# STIM1 (Stromal interaction molecule 1) in Homo sapiens (entries 1 to 238 of 955)

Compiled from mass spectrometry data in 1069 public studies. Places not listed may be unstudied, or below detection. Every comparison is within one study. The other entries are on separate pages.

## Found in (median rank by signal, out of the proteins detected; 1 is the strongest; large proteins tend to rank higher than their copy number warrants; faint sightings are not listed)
  CA1 region of hippocampus; no. 190 of 5300 (1 study)
  iPSC-derived retinal pigment epithelium; no. 420 of 7600 (1 study)
  blood platelets; no. 270 of 2600 (4 studies, 180 to 520)
  platelets; no. 310 of 3100 (7 studies, 95 to 450)
  placental villi (Homo sapiens with Zika virus); no. 380 of 3200 (1 study)
  tumor interstitial fluid; no. 390 of 2200 (1 study)
  NCI-H929 cells; no. 770 of 8500 (1 study)
  decidua; no. 400 of 1900 (1 study)
  ABC-1 cells; no. 540 of 3300 (1 study)
  luminal progenitor cells; no. 720 of 5800 (1 study)
  pancreatic stroma; no. 430 of 2000 (1 study)
  pericytes (Homo sapiens with Severe acute respiratory syndrome coronavirus 2); no. 830 of 6500 (1 study)
  pericytes (Homo sapiens with Human immunodeficiency virus 1 with Severe acute respiratory syndrome coronavirus 2); no. 870 of 6500 (1 study)
  proximal tubular epithelial cells; no. 880 of 6400 (1 study)
  sputum; no. 580 of 2600 (1 study)
  SaOS-2 cells; no. 950 of 7000 (1 study)
  Calu-3 cells; no. 1000 of 7400 (2 studies, 920 to 1100)
  bronchial epithelial cells (Homo sapiens with Severe acute respiratory syndrome-related coronavirus); no. 880 of 5400 (1 study)
  muscle-tendon tissue; no. 650 of 3000 (1 study)
  Huh7 cells (Homo sapiens with MERS coronavirus); no. 1000 of 6900 (1 study)
  organotypic epidermis; no. 1000 of 6700 (1 study)
  CD4+ T cells; no. 1100 of 7700 (3 studies, 820 to 1500)
  CD34+ hematopoietic stem/progenitor cells; no. 1000 of 7000 (1 study)
  liver spheroids; no. 990 of 5900 (1 study)
  HCCLM3 cells; no. 980 of 5800 (1 study)
  bronchial epithelial cells (Homo sapiens with Severe acute respiratory syndrome coronavirus 2); no. 960 of 5400 (1 study)
  SK-MEL-28 cells; no. 1100 of 7000 (2 studies, 1000 to 1200)
  synovial membrane; no. 1100 of 7000 (1 study)
  metastatic pancreatic ductal adenocarcinoma tumor; no. 1100 of 7000 (1 study)
  acute myeloid leukemia cells; no. 890 of 4300 (1 study)
  mesangial cells; no. 1100 of 6800 (1 study)
  KG-1a cells; no. 1000 of 6000 (1 study)
  testis; no. 850 of 3900 (2 studies, 310 to 1400)
  skeletal muscle interstitial fluid; no. 270 of 380 (1 study)
  semen; no. 370 of 720 (1 study)
  TT cells; no. 1200 of 8100 (1 study)
  ML-2 cells; no. 1100 of 5800 (1 study)
  iPSC-derived endothelial cells; no. 1100 of 6700 (1 study)
  differentiated neurons; no. 780 of 3200 (1 study)
  skin mast cells; no. 750 of 2900 (1 study)
  Calu-3 cells (Homo sapiens with Severe acute respiratory syndrome coronavirus 2); no. 1200 of 7400 (4 studies, 1200 to 1600)
  pericytes; no. 1100 of 6500 (1 study)
  SU.86.86 cells; no. 1300 of 7900 (1 study)
  Mono-Mac-6 cells; no. 1100 of 6000 (1 study)
  CD4+ CAR-T cells; no. 1000 of 5100 (1 study)
  KMS-34 cells; no. 980 of 4700 (1 study)
  glioma stem cells; no. 1200 of 7000 (3 studies, 700 to 2700)
  H441 cells; no. 1300 of 7600 (3 studies, 750 to 2100)
  HMy2.C1R cells; no. 1300 of 7700 (1 study)
  peripheral blood mononuclear cells; no. 1100 of 5900 (5 studies, 670 to 2400)
  enteroids; no. 1200 of 6300 (1 study)
  occipital artery; no. 960 of 4200 (1 study)
  MEG-01 cells; no. 1300 of 7300 (2 studies, 1100 to 1500)
  CD8+ CAR-T cells; no. 1200 of 6400 (1 study)
  astrocytes (Homo sapiens with Human immunodeficiency virus 1 with Severe acute respiratory syndrome coronavirus 2); no. 1100 of 5600 (1 study)
  astrocytes (Homo sapiens with Severe acute respiratory syndrome coronavirus 2); no. 1100 of 5600 (1 study)
  placental villi; no. 860 of 3200 (1 study)
  tumor; no. 1200 of 6200 (1 study)
  MM6 cells; no. 1200 of 5900 (1 study)
  temporal artery; no. 1000 of 4200 (1 study)
  hepatic stellate cells; no. 1200 of 6400 (1 study)
  adipose tissue mast cells; no. 850 of 3000 (1 study)
  SET-2 cells; no. 1200 of 5900 (1 study)
  451Lu cells; no. 990 of 4000 (1 study)
  CD4+CCR6+ T cells; no. 1100 of 5000 (1 study)
  KG-1 cells; no. 1200 of 6000 (1 study)
  OV231 cells; no. 1300 of 7200 (1 study)
  NCI-H660 cells; no. 1500 of 9500 (1 study)
  QH cells; no. 950 of 3500 (1 study)
  N/TERT-1 keratinocytes; no. 1300 of 6900 (1 study)
  OVCAR-3 cells; no. 1400 of 7300 (3 studies, 1400 to 1600)
  anterior lens capsule; no. 1200 of 5500 (1 study)
  bronchial epithelial cells; no. 1100 of 4600 (2 studies, 1000 to 1200)
  skeletal muscle fibers; no. 770 of 2200 (7 studies, 410 to 1100)
  LNCaP cells; no. 1200 of 5000 (8 studies, middle half 910 to 1600)
  B cells; no. 1200 of 4900 (2 studies, 610 to 1700)
  pheochromocytoma cells; no. 1000 of 3600 (1 study)
  CD3+ T cells; no. 940 of 3100 (1 study)
  HaCaT cells; no. 1200 of 4900 (6 studies, 1100 to 1700)
  bone marrow mesenchymal stromal cells; no. 1200 of 4800 (2 studies, 970 to 1400)
  skeletal muscle; no. 810 of 2300 (14 studies, middle half 640 to 1100)
  peripheral blood leukemia cells; no. 1300 of 5600 (3 studies, 1200 to 1600)
  thrombus; no. 820 of 2300 (1 study)
  retinal pigment epithelium; no. 1400 of 7100 (1 study)
  type 2 skeletal muscle fibers; no. 750 of 1900 (1 study)
  kidney tubular epithelial cells; no. 1600 of 9200 (1 study)
  placenta barrier model; no. 1400 of 7000 (1 study)
  leukocytes; no. 510 of 880 (1 study)
  Purkinje cells; no. 1000 of 3400 (1 study)
  AMO-1 cells; no. 1100 of 3900 (2 studies, 850 to 1300)
  bladder cancer cell lines; no. 1200 of 4900 (1 study)
  regulatory T cells; no. 980 of 3100 (1 study)
  PEO1 cells; no. 1400 of 6300 (1 study)
  LS1034 cells; no. 1600 of 7900 (1 study)
  iPSC-derived astrocytes; no. 1500 of 6800 (4 studies, 330 to 2900)
  EGI-1 cells; no. 1400 of 5800 (1 study)
  type 1 skeletal muscle fibers; no. 770 of 1900 (1 study)
  blood; no. 1000 of 3400 (1 study)
  Hep3B2.1-7 cells; no. 1500 of 6600 (1 study)
  HEL92.1.7 cells; no. 1400 of 5800 (1 study)
  U-87 MG cells; no. 1600 of 7400 (3 studies, 1100 to 2000)
  EBC-1 cells; no. 1300 of 5000 (2 studies, 850 to 1700)
  MDA-MB-435 cells; no. 820 of 2000 (1 study)
  iPSC-derived astrocytes (Homo sapiens with JC polyomavirus); no. 1600 of 7600 (1 study)
  BT-20 cells; no. 1400 of 6000 (2 studies, 1100 to 1800)
  PSN1 cells; no. 1700 of 8900 (1 study)
  blood neutrophils; no. 1100 of 3500 (10 studies, middle half 1000 to 1200)
  LM2 cells; no. 1600 of 7400 (1 study)
  peripheral blood AML blasts; no. 1400 of 5500 (1 study)
  PL-21 cells; no. 1400 of 5700 (1 study)
  bile duct; no. 1300 of 4600 (1 study)
  Ishikawa cells; no. 1600 of 6800 (1 study)
  A549 cells (Homo sapiens with Influenza A virus); no. 1600 of 7100 (4 studies, 1500 to 1800)
  cultured cancer cells; no. 1700 of 8300 (1 study)
  monocyte-derived macrophages; no. 1200 of 4300 (9 studies, middle half 1100 to 1300)
  microglia; no. 1600 of 7200 (1 study)
  pancreatic tumor; no. 1700 of 7600 (3 studies, 1600 to 2900)
  urothelial cells (Homo sapiens with BK polyomavirus); no. 1700 of 7500 (1 study)
  OCI-AML3 cells; no. 1500 of 6000 (1 study)
  bronchoalveolar lavage fluid; no. 1100 of 3300 (2 studies, 850 to 1300)
  OCI-AML2 cells; no. 1500 of 6100 (1 study)
  HMC3 cells; no. 1700 of 8100 (2 studies, 1600 to 1800)
  glioblastoma stem cells; no. 1000 of 2900 (2 studies, 640 to 1400)
  amnion; no. 890 of 2100 (1 study)
  bone marrow plasma cells; no. 1400 of 4900 (2 studies, 1000 to 1700)
  renal proximal tubular epithelial cells; no. 1700 of 7500 (1 study)
  GAMG cells; no. 1600 of 7000 (2 studies)
  prostate cancer cells; no. 1600 of 7100 (3 studies, 400 to 2700)
  skin organoid epidermis; no. 1600 of 7100 (1 study)
  HFF-1 cells; no. 1400 of 5400 (3 studies, 1300 to 2600)
  urothelial cells; no. 1700 of 7500 (1 study)
  A-498 cells; no. 1400 of 5300 (2 studies, 1300 to 1500)
  conventional CD4+ T cells; no. 1100 of 3000 (1 study)
  SKOV3-IP1 cells; no. 1600 of 6300 (1 study)
  THP-1 macrophages (Homo sapiens with Vaccinia virus); no. 1700 of 7200 (1 study)
  hepatocytes; no. 1200 of 3500 (7 studies, 870 to 1900)
  induced regulatory T cells; no. 1200 of 3500 (1 study)
  BLM cells; no. 1800 of 7700 (1 study)
  SK-MEL-147 cells; no. 1800 of 8000 (1 study)
  SK-OV-3 cells; no. 1300 of 4400 (4 studies, 1100 to 2800)
  SD-1 cells; no. 1500 of 5700 (1 study)
  H460 cells; no. 1600 of 6500 (1 study)
  PLB-985 cells; no. 1600 of 5900 (1 study)
  thoracic aorta; no. 1700 of 6800 (1 study)
  nasal mucosa; no. 1300 of 4000 (1 study)
  dentate gyrus; no. 1400 of 4900 (1 study)
  SKM-1 cells; no. 1600 of 6000 (1 study)
  liver sinusoidal endothelial cells; no. 1700 of 6800 (1 study)
  neutrophils; no. 1100 of 2900 (5 studies, 440 to 1900)
  activated CD4+ T cells; no. 1200 of 3400 (1 study)
  Hs 578T cells; no. 1600 of 5800 (1 study)
  colon organoids; no. 1500 of 5400 (2 studies, 1200 to 1800)
  CD8+ T cell clones; no. 1100 of 2800 (1 study)
  stratum corneum; no. 1200 of 3500 (1 study)
  RERF-LC-KJ cells; no. 1200 of 3300 (1 study)
  Huh7 cells (Homo sapiens with SARS coronavirus); no. 1700 of 6500 (1 study)
  SNU-423 cells; no. 1700 of 6600 (1 study)
  craniopharyngioma; no. 1200 of 3600 (1 study)
  T-ALL cells; no. 1800 of 7500 (1 study)
  HaCaT cells (Homo sapiens with Human alphaherpesvirus 1); no. 1600 of 5800 (1 study)
  astrocytes; no. 1400 of 4800 (2 studies, 1200 to 1700)
  iris; no. 1100 of 2800 (1 study)
  macrophages; no. 1300 of 3900 (1 study)
  meibomian gland carcinoma cells; no. 1300 of 3800 (1 study)
  T cells; no. 1300 of 3900 (6 studies, 970 to 2000)
  THP-1 cells (Homo sapiens with Semliki Forest virus); no. 1500 of 4900 (1 study)
  HFFF2 cells; no. 1700 of 6700 (1 study)
  MOLM-13 cells; no. 1900 of 7600 (2 studies, 1700 to 2000)
  ME-1 cells; no. 1600 of 5800 (1 study)
  A549 cells; no. 1700 of 6300 (26 studies, middle half 1400 to 2200)
  HFF-1 cells (Homo sapiens with Human betaherpesvirus 5); no. 1500 of 5100 (1 study)
  renal proximal tubular epithelial cells (Homo sapiens with BK polyomavirus); no. 1900 of 7500 (1 study)
  mesenchymal stem cells; no. 1700 of 6300 (3 studies, 1700 to 3400)
  MM.1S cells; no. 1600 of 5600 (8 studies, middle half 1300 to 2300)
  Jurkat cells; no. 1700 of 6500 (14 studies, middle half 1500 to 2100)
  SW1463 cells; no. 2000 of 8600 (1 study)
  colon goblet cells; no. 1800 of 6800 (1 study)
  thyroid gland; no. 1400 of 4100 (2 studies, 1300 to 1500)
  HFFF2 cells (Homo sapiens with Human betaherpesvirus 5); no. 1800 of 6800 (1 study)
  subcutaneous adipose tissue; no. 1400 of 3900 (3 studies, 1300 to 1800)
  RMG-1 cells; no. 1100 of 2500 (1 study)
  limbal epithelial stem cells; no. 1400 of 4100 (1 study)
  skin-derived mast cells; no. 1400 of 4100 (1 study)
  mammary xenograft tumor (Homo sapiens with Mus musculus); no. 2000 of 8100 (1 study)
  cancer-associated fibroblasts; no. 1800 of 6700 (2 studies, 1800 to 1900)
  HFFF-TERT fibroblasts; no. 1900 of 6900 (2 studies, 1600 to 2100)
  naive T cells; no. 1600 of 5400 (1 study)
  HepG2 cells; no. 1700 of 6000 (20 studies, middle half 1300 to 2600)
  C3A cells; no. 1300 of 3400 (1 study)
  liver; no. 1600 of 4700 (19 studies, middle half 1400 to 1900)
  HFFF-TERT fibroblasts (Homo sapiens with Vaccinia virus); no. 1900 of 6900 (2 studies, 1600 to 2200)
  RH36 cells; no. 1500 of 4300 (1 study)
  primary hepatocytes; no. 1600 of 4900 (3 studies, 670 to 1700)
  liver metastasis; no. 1900 of 7000 (1 study)
  memory T cells; no. 1700 of 5500 (1 study)
  breast; no. 1700 of 5900 (3 studies, 1700 to 3000)
  SIG-M5 cells; no. 1700 of 5800 (1 study)
  esophageal epithelium; no. 1100 of 2500 (1 study)
  mural thrombus; no. 950 of 1700 (1 study)
  HFFF-TERT fibroblasts (Homo sapiens with Human betaherpesvirus 5); no. 1900 of 7000 (2 studies, 1600 to 2200)
  pelvis; no. 1700 of 5400 (1 study)
  lung tumor; no. 1600 of 4700 (5 studies, 1400 to 2300)
  HL-60 cells; no. 1700 of 5500 (4 studies, 1200 to 3600)
  H4 cells; no. 1600 of 5100 (1 study)
  synovial fibroblasts; no. 1500 of 4100 (2 studies)
  SW480 and SW620 cells; no. 1400 of 3700 (1 study)
  pancreatic islets; no. 1600 of 4700 (3 studies, 930 to 2100)
  endothelial colony forming cells; no. 2100 of 8300 (1 study)
  monocytes; no. 1300 of 2900 (4 studies, 1100 to 1800)
  head and neck squamous cell carcinoma tumor; no. 2200 of 9200 (1 study)
  NCI-H1975 cells; no. 1700 of 5500 (2 studies, 1500 to 1900)
  SK-BR-3 cells; no. 1800 of 5700 (2 studies, 1700 to 1800)
  esophagus; no. 1600 of 4600 (4 studies, 810 to 2600)
  HEK293A cells; no. 1500 of 4400 (1 study)
  fibroblasts (Homo sapiens with human cytomegalovirus); no. 1900 of 6600 (1 study)
  UT-7 cells; no. 1800 of 5900 (1 study)
  exocrine pancreas parenchyma; no. 1200 of 2500 (1 study)
  fibroblasts (Homo sapiens with Human betaherpesvirus 5); no. 2000 of 6900 (1 study)
  articular chondrocytes; no. 2000 of 7200 (1 study)
  leukemic stem/progenitor cells; no. 2100 of 7800 (1 study)
  THP-1 cells; no. 1700 of 5000 (16 studies, middle half 1400 to 2100)
  bone marrow stromal stem cells; no. 1400 of 3700 (1 study)
  stem cell-derived islets; no. 1600 of 4700 (1 study)
  MDA-MB-231-LM2 cells; no. 1800 of 5600 (1 study)
  JJN-3 cells; no. 2200 of 8400 (1 study)
  A549 cells (Homo sapiens with Influenza B virus); no. 1800 of 5300 (1 study)
  CD34+ bone marrow cells; no. 1500 of 4100 (1 study)
  carotid atherosclerotic plaque; no. 1600 of 4400 (1 study)
  HLE-B3 cells; no. 1600 of 4600 (1 study)
  ARPE-19 cells; no. 2000 of 6600 (2 studies, 1700 to 2200)
  SW480 cells; no. 2000 of 6900 (7 studies, 1300 to 3000)
  lymphoma cell lines; no. 2300 of 9100 (1 study)
  MKN45 cells; no. 1200 of 2400 (1 study)
  MNT-1 cells; no. 1900 of 5800 (2 studies, 1500 to 2200)
  Huh1 cells; no. 1900 of 5900 (2 studies, 1700 to 2000)
  T24 cells; no. 2100 of 7700 (2 studies, 1700 to 2600)
  hepatocyte spheroids; no. 1400 of 3200 (3 studies, 1100 to 1500)
  low-grade serous ovarian carcinoma cell lines; no. 1800 of 5500 (1 study)